Title: ANXA2 (Annexin A2), Sus scrofa

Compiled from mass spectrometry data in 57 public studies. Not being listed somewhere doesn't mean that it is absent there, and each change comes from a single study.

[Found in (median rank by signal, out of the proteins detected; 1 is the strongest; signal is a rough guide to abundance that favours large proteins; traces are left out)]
* IPEC-J2 cells (Sus scrofa with Salmonella enterica) [no. 1 of 2100 (1 study)]
* IPEC-J2 cells [no. 1 of 2000 (1 study)]
* lung [no. 5 of 4600 (1 study)]
* anterior pituitary cells [no. 11 of 6400 (1 study)]
* lung [no. 10 of 4200 (2 studies, 7 to 14)]
* muscle satellite cells [no. 9 of 2700 (1 study)]
* airway leukocytes [no. 10 of 2400 (1 study)]
* pancreatic ductal organoids [no. 19 of 8300 (1 study)]
* lung lower lobe [no. 13 of 3200 (1 study)]
* cecum [no. 16 of 3500 (1 study)]
* proximal colon [no. 16 of 3500 (1 study)]
* lung upper lobe [no. 16 of 2900 (1 study)]
* left atrium [no. 28 of 5200 (1 study)]
* endometrium [no. 28 of 5100 (1 study)]
* breast [no. 20 of 2200 (1 study)]
* right atrium [no. 31 of 5200 (1 study)]
* jejunum [no. 28 of 3500 (1 study)]
* mandibular alveolar bone [no. 10 of 400 (1 study)]
* bladder urothelium [no. 12 of 490 (1 study)]
* small intestine submucosa [no. 20 of 1300 (1 study)]
* ileum [no. 41 of 3300 (1 study)]
* maxillary alveolar bone [no. 16 of 430 (1 study)]
* peripheral blood mononuclear cells [no. 48 of 2800 (1 study)]
* duodenum [no. 55 of 3500 (1 study)]
* right ventricle [no. 67 of 5000 (1 study)]
* vocal fold [no. 38 of 1600 (1 study)]
* distal colon [no. 55 of 3200 (1 study)]
* left ventricle [no. 69 of 5000 (1 study)]
* stomach pylorus [no. 60 of 3000 (1 study)]
* jejunum (Sus scrofa domesticus with Porcine epidemic diarrhea virus) [no. 44 of 1300 (1 study)]
* granulosa cells [no. 90 of 3700 (2 studies, 53 to 130)]
* jejunum [no. 61 of 1300 (1 study)]
* glomerulus [no. 62 of 1400 (1 study)]
* Sertoli cells [no. 14 of 59 (1 study)]
* skeletal muscle (thigh) [no. 82 of 1700 (1 study)]
* skeletal muscle (upper arm) [no. 80 of 1600 (1 study)]
* artery [no. 92 of 2100 (1 study)]
* longissimus dorsi muscle [no. 180 of 5100 (1 study)]
* feces (microbial community with Sus scrofa domesticus) [no. 32 of 160 (1 study)]
* articular cartilage [no. 59 of 520 (1 study)]
* skeletal muscle [no. 110 of 1800 (4 studies, 56 to 260)]
* adenohypophysis [no. 160 of 2600 (1 study)]
* fermented sausage (Sus scrofa with Lactococcus lactis) [no. 140 of 1900 (1 study)]
* heart [no. 130 of 1700 (3 studies, 110 to 210)]
* biceps femoris muscle [no. 99 of 910 (1 study)]
* triceps brachii muscle [no. 100 of 950 (1 study)]
* kidney [no. 210 of 3300 (1 study)]
* pancreas [no. 320 of 6500 (2 studies, 240 to 400)]
* heart left ventricle [no. 210 of 2400 (2 studies, 190 to 240)]
* heart [no. 160 of 1400 (1 study)]
* pituitary gland [no. 350 of 6400 (1 study)]
* cerebral cortex [no. 500 of 4600 (1 study)]
* liver [no. 310 of 1500 (1 study)]
* liver [no. 600 of 3700 (2 studies, 500 to 700)]
* skeletal muscle [no. 290 of 780 (1 study)]
* retina [no. 390 of 630 (2 studies, 370 to 400)]
* caudate nucleus [no. 1100 of 5100 (1 study)]
* oocytes [no. 1000 of 1700 (1 study)]
* sperm [no. 1200 of 1800 (1 study)]

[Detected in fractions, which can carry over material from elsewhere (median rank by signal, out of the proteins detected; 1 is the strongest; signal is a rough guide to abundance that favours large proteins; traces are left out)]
* gastric parietal cells, stimulation-associated vesicles [no. 7 of 2400 (1 study)]
* gastric parietal cells, tubulovesicles [no. 8 of 2400 (1 study)]
* oviductal fluid, extracellular vesicles [no. 4 of 180 (1 study)]
* breast, decellularized extracellular matrix [no. 36 of 1300 (1 study)]
* artery, decellularized extracellular matrix [no. 54 of 2400 (1 study)]
* stomach, extracellular matrix [no. 27 of 560 (1 study)]
* stomach, decellularized extracellular matrix [no. 37 of 310 (1 study)]
* milk, extracellular vesicles [no. 57 of 280 (1 study)]
* seminal plasma, extracellular vesicles [no. 150 of 1500 (4 studies, 120 to 160)]
* small intestine, decellularized extracellular matrix [no. 120 of 730 (1 study)]
* small intestine, extracellular matrix [no. 160 of 700 (1 study)]
* liver, microsomes [no. 210 of 1000 (2 studies, 68 to 340)]
* liver, microsomes [no. 260 of 1600 (1 study)]

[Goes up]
* backfat of Ningxiang barrow pigs; 360 days vs 60 days of age: 1.9× (n=3)
* skeletal muscle of domestic pigs; DMD exon 52 deletion vs wild type, younger than 1 week: 2.7× (n=4)
* skeletal muscle of domestic pigs; DMD exon 52 deletion vs wild type, 4 months old: 4.1× (n=4)
* skeletal muscle of domestic pigs; DMD exon 52 deletion vs wild type, older than 6 months: 4.7× (n=2)
* skeletal muscle (tibialis cranialis) of 3.5-month-old pigs; Duchenne muscular dystrophy model (DMD exon 52 deletion) vs wild type: 2.2× (n=3)

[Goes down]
* liver microsomes of Göttingen minipigs; postnatal day 28 vs adult: 1.7× (n=4)
* liver microsomes of Göttingen minipigs; postnatal day 7 vs adult: 1.7× (n=4)
* longissimus dorsi muscle of large-body Lijiang pigs; 6 months vs 0 months old, large-body Lijiang pigs: 1.6× (n=3)
* longissimus dorsi muscle of small-body Lijiang pigs; 6 months vs 0 months old, small-body Lijiang pigs: 1.5× (n=3)